== Glycine max LOC100801405, Aminotran_1_2 domain-containing protein ==

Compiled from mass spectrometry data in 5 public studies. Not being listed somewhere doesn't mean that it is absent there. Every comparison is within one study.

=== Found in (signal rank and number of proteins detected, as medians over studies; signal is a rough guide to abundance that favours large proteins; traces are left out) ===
- root: #260 of 5500 (1 study)
- leaf: #380 of 4000 (2 studies, 330 to 420)
- radicle: #350 of 3100 (1 study)
- tofu: #390 of 1300 (1 study)
- tempeh (microbial community with Glycine max): #490 of 1100 (1 study)
- miso (microbial community with Glycine max): #600 of 1200 (1 study)